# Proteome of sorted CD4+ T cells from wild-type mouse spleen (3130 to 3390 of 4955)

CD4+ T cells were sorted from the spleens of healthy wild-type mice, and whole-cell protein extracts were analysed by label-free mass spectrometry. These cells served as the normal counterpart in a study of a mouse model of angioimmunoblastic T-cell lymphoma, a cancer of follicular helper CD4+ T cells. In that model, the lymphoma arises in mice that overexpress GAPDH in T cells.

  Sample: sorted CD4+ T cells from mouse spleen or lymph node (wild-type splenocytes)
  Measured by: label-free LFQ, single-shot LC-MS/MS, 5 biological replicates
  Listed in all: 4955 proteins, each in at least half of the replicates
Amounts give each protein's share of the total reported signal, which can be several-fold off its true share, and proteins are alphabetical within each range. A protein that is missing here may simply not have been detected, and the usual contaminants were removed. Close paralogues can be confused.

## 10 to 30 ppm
Gene,Protein id,Description
Abcf3,Q8K268,ATP-binding cassette sub-family F member 3
Abhd10,Q6PE15,"Palmitoyl-protein thioesterase ABHD10, mitochondrial"
Abi3,Q8BYZ1,ABI gene family member 3
Abraxas2,Q3TCJ1,BRISC complex subunit Abraxas 2
Agap2,Q3UHD9,"Arf-GAP with GTPase, ANK repeat and PH domain-containing protein 2"
Alg2,Q9DBE8,"Alpha-1,3/1,6-mannosyltransferase ALG2"
Ankrd10,Q99LW0,Ankyrin repeat domain-containing protein 10
Ap2s1,P62743,AP-2 complex subunit sigma
Apob,E9Q414,Apolipoprotein B-100
Arb2a,Q3TNH5,Cotranscriptional regulator ARB2A
Arfgef2,A2A5R2,Brefeldin A-inhibited guanine nucleotide-exchange protein 2
Arhgef18,Q6P9R4,Rho guanine nucleotide exchange factor 18
Arl14ep,Q8BIX3,ARL14 effector protein
Arl8b,Q9CQW2,ADP-ribosylation factor-like protein 8B
Atf7ip,Q7TT18,Activating transcription factor 7-interacting protein 1
Atg12,Q9CQY1,Ubiquitin-like protein ATG12
Atm,Q62388,Serine-protein kinase ATM
Bak1,O08734,Bcl-2 homologous antagonist/killer
Bckdk,O55028,Branched-chain alpha-ketoacid dehydrogenase kinase
Bcl7c,O08664,B-cell CLL/lymphoma 7 protein family member C
Brat1,Q8C3R1,Integrator complex assembly factor BRAT1
Brd3,Q8K2F0,Bromodomain-containing protein 3
Brms1,Q99N20,Breast cancer metastasis-suppressor 1 homolog
Cabin1,G3X8Q1,Calcineurin-binding protein cabin-1
Cct6b,Q61390,T-complex protein 1 subunit zeta-2
Ccz1,Q8C1Y8,Vacuolar fusion protein CCZ1 homolog
Cdipt,Q8VDP6,CDP-diacylglycerol--inositol 3-phosphatidyltransferase
Cdk17,Q8K0D0,Cyclin-dependent kinase 17
Cdk19,Q8BWD8,Cyclin-dependent kinase 19
Cdk2,P97377,Cyclin-dependent kinase 2
Cep97,Q9CZ62,Centrosomal protein of 97 kDa
Ces2g,E9PV38,Carboxylic ester hydrolase
Cetn2,Q9R1K9,Centrin-2
Chmp3,Q9CQ10,Charged multivesicular body protein 3
Chp1,P61022,Calcineurin B homologous protein 1
Ciz1,A2AN61,CDKN1A interacting zinc finger protein 1
Clybl,Q8R4N0,"Citramalyl-CoA lyase, mitochondrial"
Cmah,Q61419,Cytidine monophosphate-N-acetylneuraminic acid hydroxylase
Cnot10,Q8BH15,CCR4-NOT transcription complex subunit 10
Cnpy3,Q9DAU1,Protein canopy homolog 3
Coasy,Q9DBL7,Bifunctional coenzyme A synthase
Cog2,Q921L5,Conserved oligomeric Golgi complex subunit 2
Cog5,Q8C0L8,Conserved oligomeric Golgi complex subunit 5
Commd4,Q9CQ02,COMM domain-containing protein 4
Commd8,Q9CZG3,COMM domain-containing protein 8
Coro2a,Q8C0P5,Coronin-2A
Crk,Q64010,Adapter molecule crk
Crmp1,P97427,Dihydropyrimidinase-related protein 1
Csnk1a1,Q8BK63,Casein kinase I isoform alpha
Csprs,Q99388,Component of Sp100-rs
Dhrs7,Q9CXR1,Dehydrogenase/reductase SDR family member 7
Dhx38,Q80X98,Pre-mRNA-splicing factor ATP-dependent RNA helicase PRP16
Dnajb6,O54946,DnaJ homolog subfamily B member 6
Dph5,Q9CWQ0,Diphthine methyl ester synthase
Eif2ak2,Q03963,"Interferon-induced, double-stranded RNA-activated protein kinase"
Eif4g3,Q80XI3,Eukaryotic translation initiation factor 4 gamma 3
Erbin,Q80TH2,Erbin
Ercc1,P07903,DNA excision repair protein ERCC-1
Ezh2,Q61188,Histone-lysine N-methyltransferase EZH2
Fam32a,Q9CR80,Protein FAM32A
Fam3c,Q91VU0,Protein FAM3C
Fbxl8,Q8CIG9,F-box/LRR-repeat protein 8
Fbxo6,Q9QZN4,F-box only protein 6
Fbxw11,Q5SRY7,F-box/WD repeat-containing protein 11
Fibp,Q9JI19,Acidic fibroblast growth factor intracellular-binding protein
Fig4,Q91WF7,Polyphosphoinositide phosphatase
Fiz1,Q9WTJ4,Flt3-interacting zinc finger protein 1
Fxn,O35943,"Frataxin, mitochondrial"
Gabarapl2,P60521,Gamma-aminobutyric acid receptor-associated protein-like 2
Ganc,Q8BVW0,Neutral alpha-glucosidase C
Gcat,O88986,"2-amino-3-ketobutyrate coenzyme A ligase, mitochondrial"
Gemin4,Q6P6L6,Gem (Nuclear organelle) associated protein 4
Gla,P51569,Alpha-galactosidase A
Glmn,Q8BZM1,Glomulin
Gng2,P63213,Guanine nucleotide-binding protein G(I)/G(S)/G(O) subunit gamma-2
Gosr2,O35166,Golgi SNAP receptor complex member 2
Gpalpp1,Q69ZC8,GPALPP motifs-containing protein 1
Gpkow,Q56A08,G-patch domain and KOW motifs-containing protein
Grcc10,O35127,Protein C10
Gstk1,Q9DCM2,Glutathione S-transferase kappa 1
Gtf3c3,Q3TMP1,"General transcription factor IIIC, polypeptide 3"
Hectd3,Q3U487,E3 ubiquitin-protein ligase HECTD3
Hikeshi,Q9DD02,Protein Hikeshi
Hmg20a,Q9DC33,High mobility group protein 20A
Hook3,Q8BUK6,Protein Hook homolog 3
Itk,Q03526,Tyrosine-protein kinase ITK/TSK
Ivns1abp,Q920Q8,Influenza virus NS1A-binding protein homolog
Jak3,Q62137,Tyrosine-protein kinase JAK3
Kctd12,Q6WVG3,BTB/POZ domain-containing protein KCTD12
Kdm2a,P59997,Lysine-specific demethylase 2A
Kdm6a,O70546,Lysine-specific demethylase 6A
Khdc4,Q3TCX3,KH homology domain-containing protein 4
Kif13b,A0A286YCV9,Kinesin-like protein
Kmt2a,P55200,Histone-lysine N-methyltransferase 2A
Krt19,P19001,"Keratin, type I cytoskeletal 19"
Lancl2,Q9JJK2,LanC-like protein 2
Larp4,Q8BWW4,La-related protein 4
Lima1,Q9ERG0,LIM domain and actin-binding protein 1
Lman1,Q9D0F3,Protein ERGIC-53
Lsm1,Q8VC85,U6 snRNA-associated Sm-like protein LSm1
Lztfl1,Q9JHQ5,Leucine zipper transcription factor-like protein 1
Man2a1,P27046,Alpha-mannosidase 2
Mapkapk3,Q3UMW7,MAP kinase-activated protein kinase 3
Mbp,P04370,Myelin basic protein
Mcrip1,Q3UGS4,Mapk-regulated corepressor-interacting protein 1
Mdc1,Q5PSV9,Mediator of DNA damage checkpoint protein 1
Med17,Q8VCD5,Mediator of RNA polymerase II transcription subunit 17
Med20,Q9R0X0,Mediator of RNA polymerase II transcription subunit 20
Med6,Q921D4,Mediator of RNA polymerase II transcription subunit 6
Micos13,Q8R404,MICOS complex subunit MIC13
Mitd1,Q8VDV8,MIT domain-containing protein 1
Mon2,Q80TL7,Protein MON2 homolog
Morf4l1,P60762,Mortality factor 4-like protein 1
Mpi,Q924M7,Mannose-6-phosphate isomerase
Mrpl40,Q9Z2Q5,Large ribosomal subunit protein mL40
Mrps16,Q9CPX7,Small ribosomal subunit protein bS16m
Mtmr12,Q80TA6,Myotubularin-related protein 12
Mtor,Q9JLN9,Serine/threonine-protein kinase mTOR
Mycbp2,Q7TPH6,E3 ubiquitin-protein ligase MYCBP2
Naa40,Q8VE10,N-alpha-acetyltransferase 40
Ndufaf7,Q9CWG8,"Protein arginine methyltransferase NDUFAF7, mitochondrial"
Nfkbie,O54910,NF-kappa-B inhibitor epsilon
Nme7,Q9QXL8,Nucleoside diphosphate kinase homolog 7
Nol12,Q8BG17,Nucleolar protein 12
Nol7,Q9D7Z3,U3 small nucleolar RNA-associated protein NOL7
Nol9,Q3TZX8,Polynucleotide 5'-hydroxyl-kinase NOL9
Nop16,Q9CPT5,Nucleolar protein 16
Nop9,Q8BMC4,Nucleolar protein 9
Nr3c1,P06537,Glucocorticoid receptor
Nudcd3,Q8R1N4,NudC domain-containing protein 3
Osbpl11,Q8CI95,Oxysterol-binding protein-related protein 11
Otud4,B2RRE7,OTU domain-containing protein 4
Ovca2,Q9D7E3,Esterase OVCA2
Parp2,O88554,Poly [ADP-ribose] polymerase 2
Pdp1,Q3UV70,"[Pyruvate dehydrogenase [acetyl-transferring]]-phosphatase 1, mitochondrial"
Pfdn4,E9Q6U4,Prefoldin subunit 4
Pfkm,P47857,"ATP-dependent 6-phosphofructokinase, muscle type"
Phax,Q9JJT9,Phosphorylated adapter RNA export protein
Phf14,Q9D4H9,PHD finger protein 14
Phrf1,A6H619,PHD and RING finger domain-containing protein 1
Pigt,Q8BXQ2,GPI-anchor transamidase component PIGT
Plcg2,Q8CIH5,"1-phosphatidylinositol 4,5-bisphosphate phosphodiesterase gamma-2"
Plek,Q9JHK5,Pleckstrin
Pogz,Q8BZH4,Pogo transposable element with ZNF domain
Pole3,Q9JKP7,DNA polymerase epsilon subunit 3
Pou2f2,Q00196,"POU domain, class 2, transcription factor 2"
Ppp3ca,P63328,Protein phosphatase 3 catalytic subunit alpha
Ppp6r2,Q8R3Q2,Serine/threonine-protein phosphatase 6 regulatory subunit 2
Prc1,Q99K43,Protein regulator of cytokinesis 1
Prcc,Q9EQC8,Papillary Renal Cell carcinoma (Translocation-associated)
Preb,Q9WUQ2,Guanine nucleotide-exchange factor SEC12
Prkrip1,Q9CWV6,PRKR-interacting protein 1
Prpf18,Q8BM39,Pre-mRNA-splicing factor 18
Prss34,Q80UR4,Mast cell protease-11
Psmg4,P0C7N9,Proteasome assembly chaperone 4
Ptcd3,Q14C51,Small ribosomal subunit protein mS39
Rab5b,P61021,Ras-related protein Rab-5B
Ramac,Q9CQY2,RNA guanine-N7 methyltransferase activating subunit
Rbm45,Q8BHN5,RNA-binding protein 45
Rbmx,Q9WV02,"RNA-binding motif protein, X chromosome"
Rcn1,Q05186,Reticulocalbin-1
Rflnb,Q5SVD0,Refilin-B
Rfx1,P48377,MHC class II regulatory factor RFX1
Ring1,O35730,E3 ubiquitin-protein ligase RING1
Rmdn1,Q9DCV4,Regulator of microtubule dynamics protein 1
Rmnd5a,Q80YQ8,E3 ubiquitin-protein ligase RMND5A
Rpap3,Q9D706,RNA polymerase II-associated protein 3
Rpp40,Q8R1F9,Ribonuclease P protein subunit p40
Rsbn1,Q80T69,Lysine-specific demethylase 9
Rsrc1,Q9DBU6,Serine/Arginine-related protein 53
Rsrc2,A2RTL5,Arginine/serine-rich coiled-coil protein 2
Scyl2,Q8CFE4,SCY1-like protein 2
Sdhd,Q9CXV1,"Succinate dehydrogenase [ubiquinone] cytochrome b small subunit, mitochondrial"
Sec24d,Q6NXL1,"SEC24 homolog D, COPII coat complex component"
Sell,P18337,L-selectin
Senp3,Q9EP97,Sentrin-specific protease 3
Setdb1,O88974,Histone-lysine N-methyltransferase SETDB1
Sh2d2a,Q9QXK9,SH2 domain-containing protein 2A
Slain1,Q68FF7,SLAIN motif-containing protein 1
Slc25a20,Q9Z2Z6,Mitochondrial carnitine/acylcarnitine carrier protein
Smarca2,Q6DIC0,SWI/SNF-related matrix-associated actin-dependent regulator of chromatin subfamily A member 2
Smndc1,Q8BGT7,Survival of motor neuron-related-splicing factor 30
Snrnp27,Q8K194,U4/U6.U5 small nuclear ribonucleoprotein 27 kDa protein
Sostdc1,Q9CQN4,Sclerostin domain-containing protein 1
Spg11,Q3UHA3,Spatacsin
Spg21,Q9CQC8,Maspardin
Suds3,Q8BR65,Sin3 histone deacetylase corepressor complex component SDS3
Taf7,Q9R1C0,Transcription initiation factor TFIID subunit 7
Tank,P70347,TRAF family member-associated NF-kappa-B activator
Tbc1d13,Q8R3D1,TBC1 domain family member 13
Tbc1d22a,Q8R5A6,TBC1 domain family member 22A
Tbcc,Q8VCN9,Tubulin-specific chaperone C
Timm29,Q8BGX2,Mitochondrial import inner membrane translocase subunit Tim29
Tkfc,Q8VC30,Triokinase/FMN cyclase
Tmx1,Q8VBT0,Thioredoxin-related transmembrane protein 1
Tnip1,Q9WUU8,TNFAIP3-interacting protein 1
Tomm40,Q9QYA2,Mitochondrial import receptor subunit TOM40 homolog
Tor3a,Q9ER38,Torsin-3A
Tprkb,Q8QZZ7,EKC/KEOPS complex subunit Tprkb
Traf1,P39428,TNF receptor-associated factor 1
Trappc12,Q8K2L8,Trafficking protein particle complex subunit 12
Trim14,Q8BVW3,Tripartite motif-containing protein 14
Trim56,Q80VI1,E3 ubiquitin-protein ligase TRIM56
Trip11,E9Q512,Thyroid hormone receptor interactor 11
Trmt10c,Q3UFY8,tRNA methyltransferase 10 homolog C
Trp53rka,Q5U452,non-specific serine/threonine protein kinase
Tsr2,Q8C8T8,Pre-rRNA-processing protein TSR2 homolog
Tssc4,Q9JHE7,U5 small nuclear ribonucleoprotein TSSC4
Ttc1,Q91Z38,Tetratricopeptide repeat protein 1
Ttc39b,Q8BYY4,Tetratricopeptide repeat protein 39B
Ubash3b,Q8BGG7,Ubiquitin-associated and SH3 domain-containing protein B
Ube2g2,P60605,Ubiquitin-conjugating enzyme E2 G2
Ubp1,Q811S7,Upstream-binding protein 1
Ubxn6,Q99PL6,UBX domain-containing protein 6
Ufsp2,Q99K23,Ufm1-specific protease 2
Vamp3,P63024,Vesicle-associated membrane protein 3
Vipas39,Q8BGQ1,Spermatogenesis-defective protein 39 homolog
Vps11,Q91W86,Vacuolar protein sorting-associated protein 11 homolog
Vps18,Q8R307,Vacuolar protein sorting-associated protein 18 homolog
Washc2,Q6PGL7,WASH complex subunit 2
Washc5,Q8C2E7,WASH complex subunit 5
Wdr76,A6PWY4,WD repeat-containing protein 76
Wdr81,Q5ND34,WD repeat-containing protein 81
Wdr89,Q9D0R9,WD repeat-containing protein 89
Xdh,Q00519,Xanthine dehydrogenase/oxidase
Xpot,Q9CRT8,Exportin-T
Yju2,Q9D6J3,Splicing factor YJU2
Zbtb14,Q08376,Zinc finger and BTB domain-containing protein 14
Zfp36l1,P23950,mRNA decay activator protein ZFP36L1
Zfx,P17012,Zinc finger X-chromosomal protein
Znf143,O70230,Zinc finger protein 143
Znf740,Q6NZQ6,Zinc finger protein 740
Zw10,O54692,Centromere/kinetochore protein zw10 homolog

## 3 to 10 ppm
Gene name,Accession,Protein
Acot8,P58137,Acyl-coenzyme A thioesterase 8
Anapc4,Q91W96,Anaphase-promoting complex subunit 4
Bicd2,Q921C5,Protein bicaudal D homolog 2
Emc2,Q9CRD2,ER membrane protein complex subunit 2
Faah,O08914,Fatty-acid amide hydrolase 1
Fdx1,P46656,"Adrenodoxin, mitochondrial"
Ftsj3,Q9DBE9,pre-rRNA 2'-O-ribose RNA methyltransferase FTSJ3
Gopc,Q8BH60,Golgi-associated PDZ and coiled-coil motif-containing protein
Gskip,Q8BGR8,GSK3B-interacting protein
Mrpl18,Q9CQL5,Large ribosomal subunit protein uL18m
Mtpap,Q9D0D3,"Poly(A) RNA polymerase, mitochondrial"
Mvd,Q99JF5,Diphosphomevalonate decarboxylase
Paox,Q8C0L6,Peroxisomal N(1)-acetyl-spermine/spermidine oxidase
Pcyt1a,P49586,Choline-phosphate cytidylyltransferase A
Pdcd2,P46718,Programmed cell death protein 2
Phf10,Q9D8M7,PHD finger protein 10
Pptc7,Q6NVE9,Protein phosphatase PTC7 homolog
Rbms1,Q91W59,"RNA-binding motif, single-stranded-interacting protein 1"
Rcl1,Q9JJT0,RNA 3'-terminal phosphate cyclase-like protein
Taco1,Q8K0Z7,Translational activator of cytochrome c oxidase 1
Taf4,A0A2I3BPN6,TATA-box binding protein associated factor 4
Tnik,P83510,Traf2 and NCK-interacting protein kinase
Tollip,Q9QZ06,Toll-interacting protein
Tor1b,Q9ER41,Torsin-1B
Triap1,Q9D8Z2,TP53-regulated inhibitor of apoptosis 1
Ube2c,Q9D1C1,Ubiquitin-conjugating enzyme E2 C
Ube2r2,Q6ZWZ2,Ubiquitin-conjugating enzyme E2 R2
Vps41,Q5KU39,Vacuolar protein sorting-associated protein 41 homolog